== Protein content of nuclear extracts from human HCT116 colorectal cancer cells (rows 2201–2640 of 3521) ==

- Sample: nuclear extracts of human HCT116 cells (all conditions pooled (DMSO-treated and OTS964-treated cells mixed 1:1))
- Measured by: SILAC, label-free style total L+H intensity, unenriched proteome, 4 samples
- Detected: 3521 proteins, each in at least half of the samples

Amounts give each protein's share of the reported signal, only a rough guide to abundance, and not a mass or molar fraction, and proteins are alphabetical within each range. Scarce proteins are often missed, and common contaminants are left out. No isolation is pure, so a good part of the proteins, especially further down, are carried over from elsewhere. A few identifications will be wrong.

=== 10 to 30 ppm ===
gene	usual_location
ABT1	nucleus and nucleolus
ACAA1	peroxisome
ADAM10	cell membrane and Golgi
ADK	nucleus and cytoplasm
AKR1B1	cytoplasm
ALDH6A1	mitochondrion
ALG2	endoplasmic reticulum
ALKBH5	nucleus
ANAPC5	nucleus and cytoplasm
AP3S1	Golgi and cytoplasmic vesicle membrane
ASH2L	nucleus
ASS1	cytoplasm and cytosol
ATP13A1	endoplasmic reticulum
ATP6V0D1	membrane and lysosome
ATP6V1G1	apical cell membrane
AURKB	nucleus and chromosome
BAZ1A	nucleus
BCKDK	mitochondrion
BCL2L13	mitochondrion and nucleus
BCL7C	
BCS1L	mitochondrion
BDH1	mitochondrion
BMI1	nucleus and cytoplasm
BPNT2	Golgi
CA2	cytoplasm and cell membrane
CAVIN3	cytoplasm and membrane
CCDC12	
CCDC137	chromosome
CCDC6	cytoplasm and cytoskeleton
CCNK	nucleus
CD99	membrane
CDC42SE2	cytoplasm and cytoskeleton
CDH1	cell junction and adherens junction
CDKN2AIPNL	
CDS2	endoplasmic reticulum
CENPV	chromosome and centromere
CHAF1B	nucleus and cytoplasm
CLIP2	cytoplasm and cytoskeleton
CMPK1	nucleus and cytoplasm
COX15	mitochondrion
CREB1	nucleus
CRIP1	
CSTF2T	nucleus
CTDSPL2	
CUL4A	
CUTC	cytoplasm and nucleus
CWC22	nucleus
CWC27	nucleus
CYB5R1	membrane
CYP2S1	endoplasmic reticulum and microsome membrane
DCP1A	cytoplasm and p-body
DDX31	nucleus and nucleolus
DDX41	nucleus and cytoplasm
DDX55	nucleus and nucleoplasm
DGLUCY	mitochondrion
DIABLO	mitochondrion and cytoplasm
DNAAF5	cytoplasm and dynein axonemal particle
DPM3	endoplasmic reticulum
DUSP12	nucleus and cytoplasm
DYNC1LI1	cytoplasm and chromosome
DYNLRB1/DYNLRB2	cytoplasm and cytoskeleton
EARS2	mitochondrion
ECPAS	endoplasmic reticulum and endosome
EIF4EBP1	cytoplasm and nucleus
EMC7	endoplasmic reticulum
EMC8	endoplasmic reticulum
EPB41	cytoplasm and cytoskeleton
EPS8L2	cytoplasm and cell projection
ERGIC3	endoplasmic reticulum and Golgi
ERI1	cytoplasm and nucleus
ERMP1	endoplasmic reticulum
EZH2	nucleus
FADS1	endoplasmic reticulum and mitochondrion
FAHD1	mitochondrion and cytoplasm
FAM98A	
FCF1	nucleus and nucleolus
FIS1	mitochondrion and peroxisome
FLII	nucleus and cytoplasm
FOXK1	nucleus and cytoplasm
FOXK2	nucleus and cytoplasm
FOXRED1	mitochondrion
FRG1	nucleus and cajal body
FXR2	cytoplasm and cytoplasmic ribonucleoprotein granule
GABPA	nucleus
GALNT2	Golgi and secreted
GBF1	Golgi and endoplasmic reticulum
GCLM	
GID8	cytoplasm and nucleus
GLYR1	nucleus and chromosome
GMFB	
GNL1	
GOLGA2	Golgi and endoplasmic reticulum
GOLGB1	Golgi
GOSR1	Golgi
GPC1	cell membrane and endosome
GTF2B	nucleus and chromosome
GTF2E2	nucleus
GTF3C5	nucleus
HGS	cytoplasm and early endosome membrane
HIGD1A	mitochondrion
HMGN5	nucleus
HMOX1	endoplasmic reticulum
HSPBP1	
HYPK	nucleus and cytoplasm
INTS11	nucleus and cytoplasm
INTS5	nucleus and cytoplasm
INTS9	nucleus and cytoplasm
IPO11	cytoplasm and nucleus
IQGAP3	
ISOC2	cytoplasm and nucleus
JAGN1	endoplasmic reticulum
KAT7	nucleus and chromosome
KDSR	endoplasmic reticulum
KIFBP	cytoplasm and cytoskeleton
KITLG	cell membrane and cytoplasm
KLC2	cytoplasm and cytoskeleton
KRAS	cell membrane and endomembrane system
L2HGDH	mitochondrion
LACTB2	mitochondrion
LARP4	cytoplasm and stress granule
LIG1	nucleus
LRBA	cell membrane and endoplasmic reticulum
LRRC41	
LRRFIP1	nucleus and cytoplasm
LUC7L	
LYN	cell membrane and nucleus
MALSU1	mitochondrion
MAP2K2	cytoplasm and membrane
MBD3	nucleus and chromosome
MELTF	cell membrane
MEMO1	
MEPCE	nucleus
MET	membrane and secreted
METTL15	mitochondrion
MISP	cell junction and focal adhesion
MIX23	
MLF2	cytoplasm and nucleus
MOB1A/MOB1B	
MORC2	nucleus and cytoplasm
MPDU1	membrane
MPRIP	cytoplasm and cytoskeleton
MRPL18	mitochondrion
MRPL20	mitochondrion
MRPL40	mitochondrion
MRPL51	mitochondrion
MRPL54	mitochondrion
MRPS15	mitochondrion
MRPS21	mitochondrion
MRPS24	mitochondrion
MRPS33	mitochondrion
MRTFB	nucleus
MSMO1	endoplasmic reticulum
MT-ND4	mitochondrion
MT1E	
MYADM	membrane
MYDGF	secreted and endoplasmic reticulum
MYH14	
NAE1	cell membrane
NANS	
NARS2	mitochondrion
NCSTN	membrane and cytoplasmic vesicle membrane
NDUFAF3	nucleus and mitochondrion
NDUFB5	mitochondrion
NDUFB6	mitochondrion
NELFE	nucleus and chromosome
NFU1	mitochondrion and cytoplasm
NFYA	nucleus
NFYC	nucleus
NIF3L1	cytoplasm and nucleus
NIT2	cytoplasm
NOA1	mitochondrion
NOB1	nucleus
NOM1	nucleus and nucleolus
NOP53	nucleus and nucleolus
NT5C2	cytoplasm and cytosol
NT5DC3	
NTMT1	nucleus
NUCB2	Golgi and membrane
NUFIP2	nucleus and cytoplasm
NUP88	nucleus and nuclear pore complex
ORC5	nucleus and chromosome
OXSR1	cytoplasm
PACSIN3	cytoplasm and cell membrane
PAFAH1B1	cytoplasm and cytoskeleton
PAPOLA	cytoplasm and nucleus
PARVA	cell junction and focal adhesion
PAXBP1	nucleus
PCID2	cytoplasm and nucleus
PCNP	nucleus
PDCD4	nucleus and cytoplasm
PEA15	cytoplasm
PEPD	
PFAS	cytoplasm
PGM3	
PGP	
PHC3	nucleus
PHIP	nucleus
PHKA2	cell membrane
PHPT1	cytoplasm
PIGT	endoplasmic reticulum
PNPO	
PODXL	apical cell membrane and cell projection
POLE3	nucleus
POLR2D	nucleus
POLR2G	nucleus
POLR2I	nucleus and nucleolus
POLR3C	nucleus
POMK	endoplasmic reticulum
PPIE	nucleus
PPP1R12A	cytoplasm and cytoskeleton
PPP1R7	nucleus
PPP3R1	cytoplasm and cytosol
PPP6R3	cytoplasm and nucleus
PPWD1	nucleus
PRKAR2A	cytoplasm and cell membrane
PRKCD	cytoplasm and perinuclear region
PRKCI	cytoplasm and membrane
PRRC2A	cytoplasm and nucleus
PTP4A2	cell membrane and early endosome
PTPA	cytoplasm and nucleus
PTPN13	cytoplasm and cytoskeleton
PUS1	mitochondrion and nucleus
PXN	cytoplasm and cytoskeleton
QRICH1	nucleus and cytoplasm
RAB5A	cell membrane and early endosome membrane
RACGAP1	nucleus and cytoplasm
RAI14	cytoplasm and cytoskeleton
RALB	cell membrane and midbody
RAP1A	cell membrane and cytoplasm
RBM12B	
RBM19	nucleus and nucleolus
RDH13	mitochondrion
RER1	Golgi
REXO2	mitochondrion and cytoplasm
RHOT1	mitochondrion
RIDA	cytoplasm and nucleus
RLIM	nucleus
RNF126	cytoplasm and nucleus
RPP25L	nucleus
RPS19BP1	nucleus and nucleolus
RRM2	cytoplasm and nucleus
RSL24D1	nucleus and nucleolus
RSU1	
SBDS	cytoplasm and nucleus
SCAF11	nucleus
SCAMP2	Golgi and recycling endosome membrane
SCAMP3	membrane
SCRN1	cytoplasm
SEC23IP	cytoplasmic vesicle and copii-coated vesicle membrane
SEC24B	cytoplasmic vesicle and copii-coated vesicle membrane
SEC62	endoplasmic reticulum
SENP2	nucleus and nuclear pore complex
SENP3	nucleus and nucleolus
SH3GL1	cytoplasm and early endosome membrane
SHTN1	perikaryon and cell projection
SLC25A12	mitochondrion
SLC25A32	mitochondrion
SLC27A4	endoplasmic reticulum
SLC39A7	endoplasmic reticulum and Golgi
SLX9	nucleus and nucleolus
SMC2	nucleus and cytoplasm
SMC4	nucleus and cytoplasm
SNAP23	cell membrane and synapse
SOAT1	endoplasmic reticulum
SP1	nucleus and cytoplasm
SQOR	mitochondrion
SRBD1	
SRSF4	nucleus
SSU72	nucleus and cytoplasm
STX12	endosome membrane and Golgi
STX5	endoplasmic reticulum and Golgi
SUMF2	endoplasmic reticulum
SURF1	mitochondrion
SUZ12	nucleus
TAX1BP3	cytoplasm and nucleus
TBCD	cell junction and tight junction
TFCP2	nucleus
TFIP11	cytoplasm and nucleus
THEM6	secreted
THOC5	nucleus and cytoplasm
THUMPD1	
TIMELESS	nucleus and chromosome
TIMMDC1	mitochondrion
TMEM11	mitochondrion
TMEM165	Golgi
TNPO3	nucleus and cytoplasm
TNS1	cell surface and cell junction
TOE1	nucleus and nucleolus
TPM2	cytoplasm and cytoskeleton
TPP1	lysosome and melanosome
TTC1	
TUBB4A	cytoplasm and cytoskeleton
UBFD1	
UBXN7	nucleus
UGP2	cytoplasm
UQCC2	mitochondrion
USP28	nucleus and nucleoplasm
USP3	nucleus and cytoplasm
UTP23	nucleus and nucleolus
UTRN	postsynaptic cell membrane and cytoplasm
VAMP5	cell membrane and endomembrane system
VEZF1	nucleus
VPS4B	late endosome membrane
WDR11	cytoplasm and cytoskeleton
XPNPEP3	mitochondrion and cytoplasm
XRCC1	nucleus and chromosome
YME1L1	mitochondrion
YTHDC1	nucleus
ZBTB7A	nucleus
ZC3H11A	nucleus
ZC3H15	cytoplasm and nucleus
ZC3HAV1	cytoplasm and nucleus
ZFAND1	cytoplasm and stress granule
ZNF622	cytoplasm and nucleus
ZW10	cytoplasm and endoplasmic reticulum

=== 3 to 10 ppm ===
gene	usual_location
AARSD1	cytoplasm
AASDHPPT	cytoplasm and cytosol
ADAT3	
ALDH4A1	mitochondrion
ALG1	endoplasmic reticulum
ALG5	endoplasmic reticulum
ARL6IP1	endomembrane system and endoplasmic reticulum
ARMC1	cytoplasm and mitochondrion
BAIAP2L1	cytoplasm and cytoskeleton
BAZ2A	nucleus and nucleolus
BID	cytoplasm and mitochondrion
BRCC3	nucleus and cytoplasm
BUD23	nucleus and nucleoplasm
C8orf82	
CASK	nucleus and cytoplasm
CBX8	nucleus
CD276	membrane
CDC16	cytoplasm and cytoskeleton
CDIPT	endoplasmic reticulum and cell membrane
CDK4	cytoplasm and nucleus
CDK7	nucleus and cytoplasm
CFL2	nucleus and cytoplasm
CHMP2A	late endosome membrane and nucleus
CLK3	nucleus and cytoplasm
CMTR1	nucleus
COX20	mitochondrion
CPSF7	nucleus and cytoplasm
CTSA	lysosome
CYB5A	endoplasmic reticulum and microsome membrane
DBNL	cytoplasm and cytoskeleton
DCAF7	cytoplasm and nucleus
DCPS	cytoplasm and nucleus
DCUN1D1	nucleus and cytoplasm
DHX8	nucleus
DNAJC19	mitochondrion
DNPH1	cytoplasm and nucleus
DR1	nucleus
DYNLT1	Golgi and cytoplasm
ECHDC1	cytoplasm and cytosol
EML4	cytoplasm and cytoskeleton
ERCC2	nucleus and cytoplasm
FLNC	cytoplasm and membrane
FLOT2	cell membrane and membrane
GATB	mitochondrion
HERC2	cytoplasm and cytoskeleton
HMBS	cytoplasm and cytosol
ISCU	mitochondrion and cytoplasm
ISY1	nucleus
ITPA	cytoplasm
KIF22	nucleus and cytoplasm
KIF2A	cytoplasm and cytoskeleton
KIF2C	cytoplasm and cytoskeleton
KLC1	cell projection and growth cone
LANCL1	cytoplasm and cell membrane
LENG8	
LMTK2/GABRG1/GABRG2	membrane
LPCAT2	endoplasmic reticulum and Golgi
LRRC1	cytoplasm and membrane
LSM14A	cytoplasm and p-body
MARF1	peroxisome
MCCC2	mitochondrion
MED14	nucleus
MRPL34	mitochondrion
MT-ND1	mitochondrion
MT-ND5	mitochondrion
MTA3	nucleus and cytoplasm
NCBP2	nucleus and cytoplasm
NCBP3	nucleus and cytoplasm
NDRG1	cytoplasm and cytosol
NDUFB7	mitochondrion
NECTIN2	cell membrane
NHLRC2	cytoplasm and cytosol
NRDC	mitochondrion and cell projection
OGFR	cytoplasm and nucleus
OXSM	mitochondrion
PDF	mitochondrion
POLR2J/POLR2J3/POLR2J2	nucleus
POLR3A	nucleus and cytoplasm
PPHLN1	nucleus and cytoplasm
PRCC	nucleus
PUS7	nucleus
RAD18	nucleus and cytoplasm
RBBP6	nucleus and nucleolus
RBFOX2/RBFOX3	nucleus and cytoplasm
REEP6	endoplasmic reticulum and cytoplasmic vesicle
RMDN3	mitochondrion and cytoplasm
SCO2	mitochondrion
SLC2A1	cell membrane and melanosome
SLC7A1	cell membrane
SMYD3	cytoplasm and nucleus
SNTB2	membrane and cytoplasmic vesicle
SNX2	early endosome membrane and cell projection
SP6	nucleus
SPRY4	cytoplasm and cell projection
SQLE	microsome membrane and endoplasmic reticulum
SRP19	cytoplasm and nucleus
SS18	nucleus
STAT1	cytoplasm and nucleus
STX10	Golgi
TASOR	nucleus and chromosome
TIMM17A	mitochondrion
TIMM23	mitochondrion
TIMM8A	mitochondrion
TMT1B	endoplasmic reticulum and lipid droplet
TNIK	nucleus and cytoplasm
TNPO2	cytoplasm and nucleus
TNRC18	
TRIP10	cytoplasm and cytoskeleton
TSSC4	nucleus and cytoplasm
UBA6	
UBE4A	cytoplasm
UBXN1	cytoplasm
UFSP2	endoplasmic reticulum and cytoplasm
USP11	nucleus and cytoplasm
USP48	cytoplasm and nucleus
USP9X	cytoplasm and cytosol
VKORC1L1	endoplasmic reticulum
VPS28	cell membrane and late endosome membrane
VSNL1	
WDR89	
YAP1	cytoplasm and nucleus
YBEY	nucleus
YTHDF3	cytoplasm and cytosol
ZC3H6	
ZCCHC8	nucleus and nucleoplasm